Uncharacterized protein YbdF (ybdF), Escherichia coli

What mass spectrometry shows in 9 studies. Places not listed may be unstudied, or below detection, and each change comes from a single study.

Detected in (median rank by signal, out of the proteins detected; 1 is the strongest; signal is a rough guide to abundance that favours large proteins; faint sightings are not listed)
- cultured cells: no. 1500 of 2500 (5 studies, 990 to 1900)
- biofilm: no. 1500 of 2400 (1 study)

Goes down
- Escherichia coli K-12 cells | norvaline added vs no addition, editing-deficient IleRS with clpB deletion | 1.6× (n=4)
- Escherichia coli K-12 cells | norvaline added vs no addition, editing-deficient IleRS | 1.6× (n=4)
- uropathogenic Escherichia coli CFT073 cells grown in MOPS glucose minimal medium | aerobic vs anaerobic growth, wild type | 1.7× (n=3)
- Escherichia coli K-12 MG1655 cells grown in MOPS glucose minimal medium | aerobic vs anaerobic growth, wild type | 3.9× (n=3)
- Escherichia coli ATCC 25922 grown to early stationary phase in Mueller-Hinton broth | nitroxoline-resistant mutant M1 vs wild type | 1.6× (n=4)
- Escherichia coli ATCC 25922 grown to early stationary phase in Mueller-Hinton broth | nitroxoline-resistant mutant M7 vs wild type | 1.8× (n=4)
- Escherichia coli K-12 MG1655 cultures | lon E240K suppressor vs rnpA49 parent, both at 40 C | 1.4× (n=2)